== Mlkl (Mixed lineage kinase domain-like protein), Mus musculus ==

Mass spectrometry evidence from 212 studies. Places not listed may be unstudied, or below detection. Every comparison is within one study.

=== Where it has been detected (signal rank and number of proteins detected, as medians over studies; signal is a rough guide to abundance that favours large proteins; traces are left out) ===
  E0771 cells; #620 of 6000 (1 study)
  ML-1 cells; #720 of 7000 (1 study)
  LLC cells; #670 of 5500 (1 study)
  bone marrow inflammatory monocytes; #810 of 6700 (1 study)
  monocytic MDSCs; #430 of 1900 (1 study)
  B16 cells; #810 of 5600 (1 study)
  B16-F10 cells; #1100 of 7400 (1 study)
  lung adenocarcinoma cells; #980 of 5500 (1 study)
  spinal cord macrophages; #1400 of 8400 (1 study)
  bEnd.3 cells; #1100 of 5300 (2 studies, 720 to 1500)
  Hoxb8-FL cells; #810 of 2600 (1 study)
  NIH-3T3 cells; #1100 of 4900 (7 studies, 520 to 1600)
  NSC-34 cells; #1300 of 6300 (1 study)
  podocytes; #1500 of 7400 (1 study)
  liver sinusoidal endothelial cells; #1400 of 6500 (1 study)
  small cell lung cancer cells; #1300 of 5700 (1 study)
  tenocytes; #1400 of 6200 (1 study)
  CT26 cells; #800 of 2100 (1 study)
  blood myeloid cells; #1400 of 6000 (1 study)
  cancer-associated fibroblasts; #1400 of 5500 (1 study)
  leukemia stem cells; #1500 of 6100 (2 studies, 1100 to 2000)
  MPC3 cells; #990 of 2500 (1 study)
  C2C12 cells; #1600 of 6100 (2 studies, 1600 to 1700)
  AML cells; #1600 of 5600 (1 study)
  Ba/F3 cells; #1500 of 4900 (3 studies, 1400 to 1700)
  hematopoietic progenitor cells; #1700 of 6600 (1 study)
  pericytes; #1600 of 5000 (1 study)
  bone marrow monocytes; #1600 of 4100 (1 study)
  MH22a cells; #2000 of 6300 (1 study)
  lung fibroblasts; #2200 of 7100 (1 study)
  BMA3.1A7 cells; #1900 of 5500 (1 study)
  cytotoxic T cells; #2100 of 6600 (5 studies, 1600 to 2400)
  mammary tumor cells; #1400 of 2700 (1 study)
  lung tumor; #2000 of 5500 (1 study)
  colon (Mus musculus with Citrobacter rodentium); #1800 of 4700 (1 study)
  preosteoclasts; #2000 of 5600 (1 study)
  natural killer cells; #1800 of 4600 (2 studies, 1300 to 2400)
  mast cells; #2200 of 6600 (1 study)
  Hoxb8 progenitor cells; #1900 of 4800 (1 study)
  bone marrow-derived macrophages; #2200 of 6200 (7 studies, 340 to 2800)
  N9 microglia; #2200 of 6300 (1 study)
  bone marrow neutrophils; #1800 of 4100 (2 studies, 1300 to 2300)
  Neuro-2a cells; #2400 of 6900 (3 studies, 1300 to 3200)
  Pfa1 cells; #1800 of 4100 (1 study)
  Hoxb8-derived neutrophils; #1800 of 3900 (1 study)
  hepatoma cells; #2800 of 8600 (1 study)
  colon; #2800 of 8200 (4 studies, 920 to 2800)
  fibroblasts; #2400 of 6400 (2 studies, 2300 to 2600)
  gonadal adipose tissue; #2500 of 6400 (1 study)
  epididymal white adipose tissue; #2500 of 6200 (3 studies, 2300 to 2800)
  skeletal muscle; #2500 of 6200 (2 studies, 1800 to 3200)
  immortalized bone marrow-derived macrophages; #2300 of 5100 (3 studies, 2200 to 2800)
  BV-2 cells; #2600 of 6100 (4 studies, 1600 to 4200)
  colon epithelial cells; #2700 of 6800 (3 studies, 780 to 2900)
  lymph node T cells; #2800 of 7000 (1 study)
  CD8+ T cells; #2800 of 6700 (9 studies, middle half 1800 to 3300)
  subcutaneous white adipose tissue; #2600 of 6100 (3 studies, 2200 to 3000)
  splenic red pulp macrophages; #2700 of 6400 (1 study)
  J774A.1 cells; #2600 of 5900 (1 study)
  lung neutrophils; #2200 of 4000 (2 studies, 1700 to 2600)
  preMegE bone marrow progenitors; #2300 of 4200 (1 study)
  blood progenitor cells; #3200 of 8300 (1 study)
  T cells; #3000 of 7400 (1 study)
  LM3 cells; #2700 of 5800 (1 study)
  intestine; #3200 of 8000 (1 study)
  RAW264.7 cells; #2700 of 5500 (2 studies, 2400 to 3000)
  glomeruli; #3600 of 9700 (1 study)
  cortical thymic epithelial cells; #2000 of 2900 (1 study)
  Hepa 1-6 cells; #2900 of 6100 (2 studies, 2500 to 3200)
  embryonic fibroblasts; #3000 of 6600 (14 studies, middle half 2300 to 3800)
  kidney glomerulus; #3400 of 8800 (1 study)
  lung; #3000 of 6800 (6 studies, 2400 to 5300)
  Th2 cells; #3200 of 7200 (2 studies, 2600 to 3700)
  intestinal crypts; #2400 of 4100 (1 study)
  mIMCD-3 cells; #2700 of 5100 (2 studies, 2600 to 2700)
  visceral adipose tissue; #3500 of 8700 (1 study)
  T-cell blasts; #2500 of 4100 (1 study)
  spleen; #3400 of 7800 (8 studies, middle half 3100 to 3900)
  MutuDC cells; #3100 of 6400 (1 study)
  CLU177 cells; #2500 of 4100 (1 study)
  subcutaneous adipose tissue; #3600 of 8700 (1 study)
  peritoneal macrophages; #3200 of 6800 (1 study)
  bone marrow; #3400 of 7600 (2 studies, 2400 to 4400)
  diaphragm; #3100 of 6100 (1 study)
  gonadal white adipocytes; #3500 of 7600 (1 study)
  stomach; #3500 of 7400 (2 studies, 3400 to 3600)
  lineage-negative bone marrow cells; #2600 of 4000 (1 study)
  kidney; #4000 of 9200 (2 studies, 1800 to 6100)
  large intestine; #3500 of 7300 (1 study)
  pancreatic cancer organoids; #3000 of 5100 (1 study)
  cortical astrocytes; #3400 of 6500 (1 study)
  microglia; #3000 of 4900 (2 studies, 960 to 4900)
  round spermatids; #3500 of 7000 (1 study)
  liver endothelial cells; #2800 of 4100 (1 study)
  macrophages; #3200 of 5500 (2 studies, 2700 to 3700)
  calvaria; #3000 of 4600 (1 study)
  brown adipose tissue; #3600 of 6600 (2 studies, 2400 to 4800)
  intestinal epithelial cells; #3800 of 7300 (1 study)
  primary myoblasts; #3400 of 6000 (1 study)
  small intestine; #3500 of 6000 (2 studies, 2300 to 4600)
  iKras PDAC cells; #3300 of 5100 (1 study)
  heart left ventricle; #3300 of 5000 (1 study)
  IMG microglial cells; #4100 of 7700 (2 studies, 4100 to 4200)
  muscle stem cells; #4000 of 6900 (1 study)
  CD4+ T cells; #3900 of 6100 (3 studies, 2600 to 4200)
  Th17 cells; #3900 of 6000 (1 study)
  liver; #4100 of 6600 (20 studies, middle half 3500 to 4700)
  pancreatic cancer cells; #4300 of 7100 (1 study)
  mammary xenograft tumor (Homo sapiens with Mus musculus); #5000 of 8100 (1 study)
  ovary; #5100 of 7900 (1 study)
  hippocampus; #4800 of 6800 (1 study)
  MIN6 cells; #5400 of 8300 (1 study)
  testis; #5900 of 9600 (2 studies, 5400 to 6500)

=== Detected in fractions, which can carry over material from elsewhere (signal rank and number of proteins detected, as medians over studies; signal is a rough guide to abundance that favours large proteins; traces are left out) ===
  bone marrow, cytoplasm; #940 of 7300 (1 study)
  brain endothelial cells, extracellular vesicles; #920 of 4900 (1 study)
  T-cell blasts, exosomes; #900 of 3100 (1 study)
  MH-S cells, extracellular vesicles; #1100 of 4300 (1 study)
  C2C12 cells, cytoplasm; #1700 of 6900 (1 study)
  bone marrow, membranes; #2500 of 8900 (1 study)

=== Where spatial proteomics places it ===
  cytoplasm; liver

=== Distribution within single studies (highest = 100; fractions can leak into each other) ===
  BV-2 cells 100, cultured microglia 6
  small intestine 100, bone marrow 87, gonadal adipose tissue 86, subcutaneous white adipose tissue 81, down to liver 38
  fractions of 4T1 cells: large extracellular vesicles 100, small extracellular vesicles 84, blebbisomes 70, 2800 g pellet 42, down to motile vesicles 20

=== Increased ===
  primary B cells from mouse lymph nodes, activated in culture; LPS + IL-4 stimulation vs naive: quantified only in LPS + IL-4 (n=3)
  CD19+ B cells sorted from lymph nodes of adult C57BL/6 mice; LPS and IL-4 (24 h) vs naive: quantified only in LPS + IL-4 (n=3)
  splenic CD23+ B cells from mice, purified and stimulated in vitro; TLR9 ligand added vs none, in wild-type B cells stimulated with anti-IgM and anti-CD40: 2.1x (n=4)
  splenic CD23+ B cells from mice, purified and stimulated in vitro; TLR9 ligand added vs none, in Rock1 knockout B cells stimulated with anti-IgM and anti-CD40: 2x (n=4)
  B cells purified from lymph nodes of adult C57BL/6 mice; anti-CD40 + IL-4 (40 h) vs naive: quantified only in CD40 + IL-4 (n=3)
  B cells purified from lymph nodes of adult C57BL/6 mice; anti-IgM + anti-CD40 (40 h) vs naive: quantified only in IgM + CD40 (n=3)
  B cells purified from lymph nodes of adult C57BL/6 mice; anti-IgM + anti-CD40 + IL-4 (40 h) vs naive: quantified only in IgM + CD40 + IL-4 (n=3)
  B cells purified from lymph nodes of adult C57BL/6 mice; anti-IgM + IL-4 (40 h) vs naive: quantified only in IgM + IL-4 (n=3)
  FACS-sorted blood progenitor cells from mice; GATA-2 -77 enhancer mutant vs wild type: 1.5x (n=3)
  bone marrow-derived macrophages differentiated in vitro with M-CSF from C57BL/6J mice; LPS (10 ng/ml, 24 h) vs untreated: 1.8x (n=4)
  brown adipose tissue of adult mice; germline Ucp1 knockout vs wild type: 1.3x (n=8)
  primary CD4+ T cells from mice transduced with an empty vector; CD3/CD28 activation for 48 h vs non-stimulated, empty vector: 1.7x (n=4)
  decellularized extracellular matrix of colon from mice; DSS colitis day 10 vs healthy: 3.2x (n=5)
  distal colon of mice; treated vs untreated: 2.1x (n=8)
  immortalized mouse embryonic fibroblasts; Clpp knockout vs control, both with non-targeting siRNA: 11x (n=3)
  immortalized mouse embryonic fibroblasts; Lonp1 siRNA knockdown (48 h) vs non-targeting siRNA: 4.2x (n=3)
  immortalized mouse embryonic fibroblasts; Clpp knockout plus Lonp1 knockdown vs control: 16x (n=3)
  mouse EPP2 pancreatic cancer cells with doxycycline-induced Cas9; Elp3 knockout vs control, both DMSO: 1.5x (n=5)
  mouse EPP2 pancreatic cancer cells with doxycycline-induced Cas9; Ctu1 knockout vs control, both with 50 nM rapamycin: 1.5x (n=5)
  mouse EPP2 pancreatic cancer cells with doxycycline-induced Cas9; Elp3 knockout vs control, both with 50 nM rapamycin: 1.6x (n=5)
  immortalized adult-derived mouse microglial (IMG) cells; LPS (24 h) vs untreated, in wild type cells: 2.4x (n=3)
  immortalized adult-derived mouse microglial (IMG) cells; LPS (24 h) vs untreated, in Kdm5b knockout cells: 1.8x (n=3)
  immortalized bone-marrow-derived macrophages from mice; Pam3CSK4 (100 ng/mL, 6 h) vs untreated: 3.1x (n=3)
  immortalized bone-marrow-derived macrophages from mice; extracellular Kdo2-lipid A (1 ng/mL, 24 h) vs untreated: 2.8x (n=3)
  immortalized bone-marrow-derived macrophages from mice; transfected Kdo2-lipid A (1 ng/mL, 24 h) vs untreated: 2.2x (n=3)
  immortalized bone-marrow-derived macrophages from mice; Pam3CSK4 priming then transfected Kdo2-lipid A vs untreated: 5x (n=3)
  immortalized bone-marrow-derived macrophages from mice; Pam3CSK4 priming then transfected lipid IVa vs untreated: 2.4x (n=3)
  immortalized mouse macrophages (wild type); LPS (6 h) vs untreated: 2.9x (n=3)
  immortalized mouse macrophages (wild type); LPS (24 h) vs untreated: 4.3x (n=3)
  immortalized mouse macrophages with CRISPR MARCKS knockout; LPS (6 h) vs untreated, in MARCKS knockout cells: 2.8x (n=3)
  immortalized mouse macrophages with CRISPR MARCKS knockout; LPS (24 h) vs untreated, in MARCKS knockout cells: 3.6x (n=3)
  kidney of adult male C57BL/6 mice; sepsis-associated acute kidney injury vs sepsis without kidney injury, both 24 h after LPS: 11x (n=6)
  mouse kidney medullary (KM) cells; ethanol vs untreated, in wild-type cells: 3.3x (n=3)
  liver of mice; CDAHFD vs regular chow: 1.8x (n=6)
  liver of mice fed a choline-deficient, L-amino acid-defined, high-fat diet; CGI-58 ASO vs control ASO, both on CDAHFD: 1.5x (n=6)
  liver of male C57BL/6 mice; CCl4 vs olive oil control: 1.8x (n=3)
  livers of adult female mice after 24 h fasting; hepatocyte Tsc1 knockout with RagA GTP vs wild type: 1.4x (n=4)
  liver of mice; advanced NASH (fibrotic) vs normal: 2.5x (n=8)
  liver of mice; liver-specific Lonp1 knockout vs wild type: 1.8x (n=3)
  cytoplasmic fraction of livers from 3-month-old C57BL/6 mice; hepatocyte-specific Atg7 knockout vs control: 6.6x
  cytoplasmic fraction of livers from 3-month-old C57BL/6 mice; hepatocyte Atg7 knockout with p62 S351A vs control: 3.8x
  cytoplasmic fraction of livers from 3-month-old C57BL/6 mice; hepatocyte Atg7 knockout with p62 T352A vs control: 2.8x
  liver of adult male CD2F1 mice; C26 tumour-bearing cachexia vs PBS control, both vehicle-treated: 1.8x (n=4)
  liver of adult male mice; fast food-mimicking diet vs low-fat diet, both at 22 °C for 24 weeks: 1.8x (n=6)
  liver of mice; high-fat diet vs normal chow diet: 1.5x (n=8)
  lung tissue of mice; bleomycin-induced fibrosis at day 28 vs healthy day 0: 1.6x (n=4)
  mouse macrophages in culture; Neisseria OMVs (50 µg/mL, 24 h) vs PBS: 3.6x (n=3)
  macrophages differentiated in culture from mouse Hoxb8 progenitors with M-CSF; LPS (100 ng/ml, 24 h) vs untrained: 2.1x (n=4)
  macrophages differentiated in culture from mouse Hoxb8 progenitors with M-CSF; poly(I:C) (10 µg/ml, 24 h) vs untrained: 2.1x (n=4)
  mouse MIN6 pancreatic beta-cells; Tmed6 knockdown vs control: 1.5x (n=4)
  mouse NIH-3T3 fibroblasts; valinomycin vs vehicle: 1.5x (n=3)
  mouse NIH/3T3 fibroblasts; cycloheximide vs control: 2.3x (n=4)
  pancreas of mice; cerulein-induced acute pancreatitis vs sham: 2.1x (n=6)
  proximal colon of mice; treated vs untreated: 2.4x (n=8)
  mouse RAW264.7 macrophage cell line; IFN-γ and LPS (24 h) vs untreated: 4.3x (n=3, technical repeats)
  phagosomes isolated from RAW264.7 mouse macrophages; IFN-γ activation vs resting: 2.5x (n=3)
  RAW264.7-Dox-Cas9 mouse macrophage cells with Cas9 induced by doxycycline; Psmb7 knockout vs ROSA control knockout, untreated: 1.9x (n=3)
  RAW264.7-Dox-Cas9 mouse macrophage cells with Cas9 induced by doxycycline; LPS vs untreated, in ROSA control knockout cells: 2.7x (n=3)
  sorted male germ cells from mouse testis; zygotene vs leptotene spermatocytes: quantified only in Zygotene (n=3)
  in vitro polarised CD4+ T cells from spleen and lymph nodes of mice; pathogenic Th2 (TSLP + anti-GITR) vs classical Th2 polarisation, in HDAC1 knockout cells: 1.7x (n=4)

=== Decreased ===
  secreted proteins in concentrated culture supernatant of mouse 9091 pancreatic cancer cells; trametinib plus nintedanib (7 days) vs untreated: 2.2x (n=3)
  primary B cells from mouse lymph nodes, activated in culture; rapamycin vs no rapamycin, both with anti-IgM + anti-CD40 + IL-4: 4.5x (n=3)
  EpCAM+ colonic epithelial cells sorted from distal colon of C57BL/6 mice; wild-type C. rodentium-attached cells (6 dpi) vs uninfected: 1.4x (n=3)
  EpCAM+ colonic epithelial cells sorted from distal colon of C57BL/6 mice; CRM12 C. rodentium-attached cells (6 dpi) vs uninfected: 1.4x (n=3)
  EpCAM+ colonic epithelial cells sorted from distal colon of C57BL/6 mice; C. rodentium-attached vs non-attached cells, CRM12 infection at 6 dpi: 1.3x (n=3)
  mouse embryonic fibroblasts and early iPSC colonies during reprogramming with Yamanaka factors; CYLD-deficient vs wild-type, day 4 of reprogramming: 1.5x (n=3)
  immortalized adult-derived mouse microglial (IMG) cells; Kdm5b knockout pool vs wild type, both with LPS for 24 h: 1.7x (n=3)
  immortalized bone-marrow-derived macrophages from mice; extracellular lipid IVa vs extracellular Kdo2-lipid A (1 ng/mL, 24 h): 2.5x (n=3)
  leukemia stem cell-enriched GFP+Kit+ bone marrow cells from mice transplanted with LSK cells transduced with an oncogene; AML1-ETO-driven vs MLL-AF9-driven leukemia: 2.4x (n=4)
  FACS-sorted preMegE progenitors (Lin- Sca-1- c-kit+ CD41- FcgRII/III- CD150+ CD105-) from mouse bone marrow; Ptbp1 knockout vs wild type: 6.5x (n=3)

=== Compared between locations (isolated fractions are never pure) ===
  extracellular vesicles from mouse 4T1 breast cancer cells; MoVes vs small EVs: 3.8x lower (n=3)
  extracellular vesicles from mouse 4T1 breast cancer cells; MoVes vs large EVs: 5.7x lower (n=3)
  Mus musculus; villi vs crypts, both pair-fed: 1.6x higher (n=7)
  Mus musculus; preCFU-E vs preMegE, both wild type: 2.7x lower (n=3)
  Mus musculus T-cell blasts; TIS vs parental cell lysate: 5.8x higher (n=3)
  Mus musculus T-cell blasts; exosomes vs parental cell lysate: 19x higher (n=3)
  Mus musculus T-cell blasts; exosomes vs parental cell lysate: 2.2x higher (n=3)